## msra methionine sulfoxide reductase A in Danio rerio

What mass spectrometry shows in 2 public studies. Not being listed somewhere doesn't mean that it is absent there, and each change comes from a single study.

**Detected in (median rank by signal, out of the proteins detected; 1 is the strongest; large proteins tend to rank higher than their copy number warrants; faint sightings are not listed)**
* eye [no. 1400 of 2700 (1 study)]
* ventricle [no. 1900 of 5000 (1 study)]
* atrium [no. 2100 of 5300 (1 study)]